Title: Escherichia coli yecA (Uncharacterized protein YecA)

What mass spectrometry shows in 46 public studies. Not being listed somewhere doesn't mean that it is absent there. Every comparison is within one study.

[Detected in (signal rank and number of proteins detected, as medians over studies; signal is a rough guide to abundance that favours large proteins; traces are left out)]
cultured cells (Escherichia coli with Escherichia phage hildybeyeler)  #780 of 2400 (1 study)
cultured cells (Escherichia coli with Piromyces finnis)  #700 of 1600 (1 study)
cultured cells  #800 of 1900 (42 studies, middle half 580 to 1000)
cultured cells (Escherichia coli with Eggerthella lenta)  #790 of 1300 (1 study)
biofilm  #1200 of 2100 (2 studies, 760 to 1600)

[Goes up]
uropathogenic Escherichia coli CFT073 cells grown in MOPS glucose minimal medium; fur deletion vs wild type, anaerobic growth: 1.9-fold (n=3)
OOPS interphase (protein-RNA adducts) from UV-cross-linked Escherichia coli K-12 DH5α cells grown in M9LB medium; early stationary phase vs exponential phase: 1.4-fold (n=3)
Escherichia coli BW25113 cells grown anaerobically in LB with nitrate; tusA deletion vs wild type: 2-fold (n=3)
Escherichia coli BW25113 cells grown anaerobically in LB with nitrate; mnmA deletion vs wild type: 1.5-fold (n=3)
engineered E. coli strain MX203 cultures; 0.05 mM IPTG vs no IPTG, phaB plasmid: 2-fold (n=3)

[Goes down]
Escherichia coli W3110 Δrha cells carrying a rhamnose-inducible expression vector, grown in LB; periplasmic hGH production (OmpA signal peptide) vs empty vector: 2.2-fold (n=3)
Escherichia coli K-12 MG1655 cells grown in MOPS glucose minimal medium; aerobic vs anaerobic growth, wild type: 1.5-fold (n=3)
Escherichia coli K-12 cells growing in LB; 90 min outgrowth vs stationary phase (0 min): 8.6-fold (n=2)
Escherichia coli ATCC 25922 cells grown in LB to early stationary phase; corramycin (0.125x MIC) vs DMSO: 2.2-fold (n=4)
engineered formatotrophic Escherichia coli K4 strains carrying the mevalonate pathway plasmid; evolved K4Me2 vs K4e parental strain, during mevalonate production: 1.5-fold (n=4)

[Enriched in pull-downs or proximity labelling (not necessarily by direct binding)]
soluble lysate of Escherichia coli on Ni-NTA columns; Resc4 pull-down vs column without bait: 27-fold (n=2)